Asf1a (Histone chaperone ASF1A) in Mus musculus

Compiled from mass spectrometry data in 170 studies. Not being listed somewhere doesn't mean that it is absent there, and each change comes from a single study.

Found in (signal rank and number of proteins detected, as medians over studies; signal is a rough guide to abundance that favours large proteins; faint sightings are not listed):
• cardiac outflow tract  rank 810 of 6200 (1 study)
• pancreatic epithelial cells  rank 1400 of 5400 (1 study)
• ovary  rank 1800 of 7900 (1 study)
• hematopoietic progenitor cells  rank 1700 of 6600 (1 study)
• retinal progenitor cells  rank 1600 of 4700 (1 study)
• posterior presomitic mesoderm  rank 2200 of 7400 (1 study)
• somites  rank 2200 of 7500 (1 study)
• oocytes and preimplantation embryos  rank 1300 of 2600 (1 study)
• fetal liver HSPCs  rank 1500 of 3300 (1 study)
• spermatocytes  rank 2200 of 7000 (1 study)
• spermatogonia  rank 2300 of 7300 (1 study)
• oocytes  rank 1600 of 3600 (4 studies, 890 to 2300)
• morula  rank 1600 of 3300 (1 study)
• embryonic cerebral cortex  rank 2200 of 6200 (2 studies, 2000 to 2400)
• anterior presomitic mesoderm  rank 2400 of 7500 (1 study)
• neural stem cells  rank 1800 of 4000 (3 studies, 1800 to 2200)
• pancreatic cancer cells  rank 2500 of 7100 (1 study)
• testis  rank 2800 of 8500 (4 studies, 2300 to 5400)
• CD8+ T cells  rank 2600 of 6800 (10 studies, middle half 2000 to 3200)
• pancreatic cancer organoids  rank 2300 of 5100 (1 study)
• pluripotent stem cells  rank 2800 of 7000 (1 study)
• spleen  rank 3000 of 8200 (6 studies, 1400 to 4600)
• preCFU-E bone marrow progenitors  rank 2300 of 4400 (1 study)
• preMegE bone marrow progenitors  rank 2200 of 4200 (1 study)
• mammary tumor cells  rank 1800 of 2700 (1 study)
• naive CD8+ T cells  rank 2400 of 4700 (2 studies, 2200 to 2700)
• embryonic stem cells  rank 2500 of 5200 (16 studies, middle half 2200 to 2800)
• NIH-3T3 cells  rank 2900 of 6800 (3 studies, 1800 to 3800)
• Th2 cells  rank 3000 of 7200 (2 studies, 2900 to 3000)
• neuroblastoma tumor  rank 3200 of 8200 (2 studies, 2100 to 4300)
• embryonic fibroblasts  rank 3000 of 7300 (8 studies, middle half 2500 to 4000)
• AML cells  rank 2700 of 5600 (1 study)
• round spermatids  rank 2900 of 6100 (2 studies, 2700 to 3000)
• liver sinusoidal endothelial cells  rank 3000 of 6500 (1 study)
• T-cell blasts  rank 2400 of 4100 (1 study)
• Ba/F3 cells  rank 2700 of 5300 (2 studies)
• LM3 cells  rank 2800 of 5800 (1 study)
• mast cells  rank 3000 of 6600 (1 study)
• embryo head  rank 3200 of 7400 (1 study)
• CD4+ T cells  rank 3200 of 7100 (5 studies, 1600 to 4200)
• cerebellum  rank 3200 of 6900 (1 study)
• paw skin  rank 3200 of 6900 (2 studies, 2900 to 3500)
• mammary xenograft tumor (Homo sapiens with Mus musculus)  rank 3500 of 8100 (1 study)
• marginal zone B cells  rank 2700 of 4900 (1 study)
• splenic marginal zone B cells  rank 2700 of 4900 (1 study)
• lineage-negative bone marrow cells  rank 2500 of 4000 (1 study)
• mIMCD-3 cells  rank 2700 of 4700 (1 study)
• blood progenitor cells  rank 3600 of 8300 (1 study)
• cortical cultures  rank 2600 of 4200 (1 study)
• intestinal epithelial cells  rank 3500 of 7300 (1 study)
• immortalized bone marrow-derived macrophages  rank 3200 of 6300 (1 study)
• B16-F10 cells  rank 3500 of 7400 (1 study)
• femur  rank 3300 of 6200 (1 study)
• microglia  rank 3500 of 7000 (3 studies, 2300 to 5900)
• small cell lung cancer cells  rank 3100 of 5700 (1 study)
• RAW264.7 cells  rank 3200 of 5700 (2 studies, 2700 to 3600)
• J774A.1 cells  rank 3200 of 5900 (1 study)
• GT1-7 cells  rank 2700 of 4200 (1 study)
• blastocyst  rank 2700 of 4200 (1 study)
• forearm bone  rank 3400 of 6400 (1 study)
• bEnd.3 cells  rank 3100 of 5300 (2 studies)
• lung tumor  rank 2800 of 4400 (1 study)
• BV-2 cells  rank 3400 of 6200 (3 studies, 2700 to 3500)
• Hepa 1-6 cells  rank 3400 of 6100 (2 studies, 1800 to 4900)
• Hoxb8 progenitor cells  rank 3000 of 4800 (1 study)
• natural killer cells  rank 3000 of 4600 (1 study)
• cytotoxic T cells  rank 3300 of 5700 (2 studies, 2700 to 4000)
• retina  rank 3600 of 6700 (4 studies, 3000 to 4300)
• spinal cord stem cell cultures  rank 3100 of 4900 (1 study)
• muscle stem cells  rank 3700 of 6900 (1 study)
• pelvis  rank 3500 of 6100 (1 study)
• colon epithelial cells  rank 3100 of 4700 (1 study)
• Paneth cells  rank 3000 of 4600 (1 study)
• kidney  rank 4100 of 8100 (4 studies, 1700 to 7000)
• B cells  rank 3500 of 6000 (1 study)
• gastruloids  rank 3200 of 5000 (1 study)
• thymus  rank 4100 of 7900 (2 studies, 2900 to 5300)
• spleen B cells  rank 3600 of 5900 (2 studies, 3300 to 3900)
• cortical neurons  rank 3600 of 5800 (4 studies, 2400 to 5800)
• colon  rank 4500 of 8800 (3 studies, 4400 to 5200)
• forebrain  rank 4200 of 7600 (1 study)
• activated B cells  rank 4200 of 7800 (2 studies, 2900 to 5600)
• MutuDC cells  rank 3900 of 6400 (1 study)
• thoracic aorta  rank 4400 of 7900 (1 study)
• lung fibroblasts  rank 4100 of 7100 (1 study)
• bone marrow inflammatory monocytes  rank 4100 of 6700 (1 study)
• spinal cord macrophages  rank 4600 of 8400 (1 study)
• tenocytes  rank 4100 of 6200 (1 study)
• E0771 cells  rank 4000 of 6000 (1 study)
• T cells  rank 4600 of 7400 (1 study)
• pancreatic islets  rank 4500 of 7200 (2 studies, 3900 to 5200)
• IMG microglial cells  rank 4900 of 8100 (1 study)
• lymph node T cells  rank 4500 of 7000 (1 study)
• hepatoma cells  rank 5000 of 8600 (1 study)
• cultured microglia  rank 4600 of 7000 (1 study)
• lung  rank 5400 of 9100 (3 studies, 4100 to 5900)
• ML-1 cells  rank 4800 of 7000 (1 study)
• hippocampus  rank 5500 of 8400 (1 study)

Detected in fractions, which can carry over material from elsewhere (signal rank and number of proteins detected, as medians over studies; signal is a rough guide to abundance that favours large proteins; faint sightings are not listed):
• brain microvessels, microvascular fragments  rank 1300 of 9100 (1 study)
• embryonic stem cells, chromatin  rank 1600 of 7900 (1 study)
• embryonic stem cells, nucleus  rank 1500 of 6700 (1 study)
• small intestinal epithelial cells, cytosol  rank 1400 of 4900 (1 study)
• bone marrow, cytoplasm  rank 2000 of 8000 (1 study)

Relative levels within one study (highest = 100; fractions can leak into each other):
• microglia 100, BV-2 cells 44, cultured microglia 16

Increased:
• activated vs naive, in primary B cells from mouse lymph nodes: 2.3× (n=3)
• LPS and IL-4 (24 h) vs naive, in CD19+ B cells sorted from lymph nodes of adult C57BL/6 mice: 1.8× (n=3)
• anti-CD40 (40 h) vs naive, in B cells purified from lymph nodes of adult C57BL/6 mice: 2.3× (n=3)
• anti-CD40 + IL-4 (40 h) vs naive, in B cells purified from lymph nodes of adult C57BL/6 mice: 2.1× (n=3)
• anti-IgM (40 h) vs naive, in B cells purified from lymph nodes of adult C57BL/6 mice: 2.6× (n=3)
• anti-IgM + anti-CD40 (40 h) vs naive, in B cells purified from lymph nodes of adult C57BL/6 mice: 2.6× (n=3); this study has 2 more such comparisons
• blastocyst vs full-grown oocyte, in blastocysts from C57BL/6J female x PWK/PhJ male mice, cultured in vitro from 8-cell embryos vs full-grown oocytes of C57BL/6J female mice: quantified only in Blastocyst (n=2)
• 48 h vs 0 h, in mouse embryonic stem cell-derived gastruloids: 1.7× (n=3)
• 72 h vs 0 h, in mouse embryonic stem cell-derived gastruloids: 1.5× (n=3)
• 96 h vs 0 h, in mouse embryonic stem cell-derived gastruloids: 1.9× (n=3)
• 120 h vs 0 h, in mouse embryonic stem cell-derived gastruloids: 2.4× (n=3)
• postnatal day 15 vs day 10, in oocytes isolated from mouse ovaries: 2.6× (n=6)

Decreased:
• adenine-induced chronic kidney disease vs control diet, both vehicle-treated, in tibial bone marrow of adult male C57BL/6JCrl mice: 1.5× (n=5)
• Compound 27 Elovl1 inhibitor (7 days) vs vehicle, in membrane fraction of bone marrow cells from INR leukemic mice co-cultured with bone marrow endothelial cells: 1.8× (n=3)
• 4 weeks vs 1 week of age, in brain of C57BL/6J mice: 2.2× (n=9)
• Igf2 GGCT motif deletion vs wild type, in C2C12 mouse myoblast cell lysates: 1.5×
• CD3/CD28 activation for 48 h vs non-stimulated, empty vector, in primary CD4+ T cells from mice transduced with an empty vector: 1.6× (n=4)
• Ctu1 knockout vs control, both with 50 nM rapamycin, in mouse EPP2 pancreatic cancer cells with doxycycline-induced Cas9: 1.6× (n=5)
• Elp3 knockout vs control, both with 50 nM rapamycin, in mouse EPP2 pancreatic cancer cells with doxycycline-induced Cas9: 1.6× (n=5)
• 4 weeks vs 1 week of age, in kidney of C57BL/6J mice: 3.5× (n=10)
• IL-4 vs untreated, in cultured primary mouse mast cells: 1.5× (n=4)
• IgE and IL-4 vs untreated, in cultured primary mouse mast cells: 2.1× (n=4)
• osmotic stress (sucrose 450 mosm/L, 24 h) vs control medium, both mock transfected, in mouse embryonic fibroblast (MEF) cells: 2× (n=5)
• postnatal day 5 vs day 2, in oocytes isolated from mouse ovaries: 1.9× (n=6)
• beta-cell Vps41 knockout vs floxed control, in pancreatic islets of female mice: 1.7× (n=3)
• 4 weeks vs 1 week of age, in spleen of C57BL/6J mice: 2.2× (n=10)
• 8 weeks vs 4 weeks of age, in spleen of C57BL/6J mice: 1.7× (n=10)

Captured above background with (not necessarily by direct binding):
• Ubn1-AVI pull-down vs negative control pull-down, in streptavidin pull-downs from nuclear lysates of mouse TNG-A embryonic stem cells expressing BirA: quantified only in Ubn1 bait (n=3)
• Ubn2-AVI pull-down vs negative control pull-down, in streptavidin pull-downs from nuclear lysates of mouse TNG-A embryonic stem cells expressing BirA: quantified only in Ubn2 bait (n=3)
• KLF5 antibody pull-down vs IgG control, in anti-KLF5 and control IgG immunoprecipitations from mouse E14 embryonic stem cells: quantified only in ESC KLF5 (n=3)
• biotin-labelled p300 proximity pull-down vs no-biotin control, in streptavidin pull-downs from mouse gastruloids expressing a p300 proximity-labelling fusion: 2.1× (n=3)
• Zbtb2-AVI pull-down vs no-bait control pull-down, in streptavidin pull-downs from nuclear lysates of mouse TNG-A embryonic stem cells lacking Zbtb2 and Zbtb25, with BirA: quantified only in Zbtb2-AVI (n=3)
• KLF5 antibody pull-down vs IgG control, in anti-KLF5 and control IgG immunoprecipitations from mouse trophoblast stem cells: quantified only in TSC KLF5 (n=3)

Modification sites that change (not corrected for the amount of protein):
• S165 phosphorylation (Q9CQE6): EPO vs untreated, wild-type JAK2, in mouse Ba/F3 pro-B cells expressing JAK2: 9× lower (n=4)
• S165 phosphorylation (Q9CQE6): ruxolitinib and EPO vs EPO alone, wild-type JAK2, in mouse Ba/F3 pro-B cells expressing JAK2: 5.5× higher (n=4)
• S165 phosphorylation (Q9CQE6): 6 h of epiblast-like cell induction vs untreated, in mouse embryonic stem cells (E14TG2a) differentiated towards epiblast-like cells: 5.1× lower (n=4)
• S165 phosphorylation (Q9CQE6): 24 h of epiblast-like cell induction vs untreated, in mouse embryonic stem cells (E14TG2a) differentiated towards epiblast-like cells: 11× lower (n=4)
• S166 phosphorylation (Q9CQE6): dexamethasone vs untreated, both insulin-stimulated, in mouse 3T3-L1 adipocytes differentiated in culture: 1.6× higher (n=4)
• S166 phosphorylation (Q9CQE6): antimycin A vs untreated, both insulin-stimulated, in mouse 3T3-L1 adipocytes differentiated in culture: 2.2× higher (n=4)
• S166 phosphorylation (Q9CQE6): dexamethasone vs untreated, both unstimulated, in mouse 3T3-L1 adipocytes differentiated in culture: 1.6× higher (n=4)
• S166 phosphorylation (Q9CQE6): antimycin A vs untreated, both unstimulated, in mouse 3T3-L1 adipocytes differentiated in culture: 1.9× higher (n=4)
• S166 phosphorylation (Q9CQE6): EPO vs untreated, wild-type JAK2, in mouse Ba/F3 pro-B cells expressing JAK2: 2× lower (n=4)
• S166 phosphorylation (Q9CQE6): ruxolitinib and EPO vs EPO alone, wild-type JAK2, in mouse Ba/F3 pro-B cells expressing JAK2: 2.1× higher (n=4)
• S166 phosphorylation (Q9CQE6): Ybx1 shRNA knockdown vs non-targeting shRNA, in mouse Ba/F3 pro-B cells expressing JAK2 V617F: 3× higher (n=4)
• S166 phosphorylation (Q9CQE6): quizartinib (24 h) vs untreated, in mouse Ba/F3 cells expressing FLT3-ITD with the insertion in the juxtamembrane domain: 1.8× higher (n=4)
• S166 phosphorylation (Q9CQE6): HBSS starvation (1 h) vs fed DMEM, in ULK1-re-expressing cells, in ULK1/ULK2 double knockout mouse embryonic fibroblasts: 1.7× higher (n=5)
• S166 phosphorylation (UID82774): 0.1 Gy X-rays vs unirradiated, 0.5 h after irradiation, in mouse IB10 embryonic stem cells: 1.7× higher (n=6)
• S166 phosphorylation (UID82774): 0.1 Gy X-rays vs unirradiated, 24 h after irradiation, in mouse IB10 embryonic stem cells: 3.1× higher (n=6)
• S166 phosphorylation (Q9CQE6): pilocarpine-induced status epilepticus vs mock treatment, both 4 h after, diazepam given to both, in hippocampus of adult male C57BL/6N mice: 1.4× higher (n=4)
• S175 phosphorylation (Q9CQE6): EPO vs untreated, wild-type JAK2, in mouse Ba/F3 pro-B cells expressing JAK2: 2.3× lower (n=4)
• S175 phosphorylation (Q9CQE6): ruxolitinib and EPO vs EPO alone, wild-type JAK2, in mouse Ba/F3 pro-B cells expressing JAK2: 3.8× higher (n=4)
• S175 phosphorylation (Q9CQE6): HBSS starvation (1 h) vs fed DMEM, in ULK1-re-expressing cells, in ULK1/ULK2 double knockout mouse embryonic fibroblasts: 2.5× higher (n=5)
• S175 phosphorylation (UID82776): 0.1 Gy X-rays vs unirradiated, 0.5 h after irradiation, in mouse IB10 embryonic stem cells: 1.7× higher (n=6)
• S175 phosphorylation (UID82776): 0.1 Gy X-rays vs unirradiated, 24 h after irradiation, in mouse IB10 embryonic stem cells: 3.6× higher (n=6)
• S183 phosphorylation (Q9CQE6): EPO vs untreated, wild-type JAK2, in mouse Ba/F3 pro-B cells expressing JAK2: 5× lower (n=4)
• S183 phosphorylation (Q9CQE6): ruxolitinib and EPO vs EPO alone, wild-type JAK2, in mouse Ba/F3 pro-B cells expressing JAK2: 5.9× higher (n=4)
• S183 phosphorylation (Q9CQE6): Ybx1 shRNA knockdown vs non-targeting shRNA, in mouse Ba/F3 pro-B cells expressing JAK2 V617F: 1.7× higher (n=4)
• S183 phosphorylation (UID153492): 0.1 Gy X-rays vs unirradiated, 24 h after irradiation, in mouse IB10 embryonic stem cells: 4.2× higher (n=6)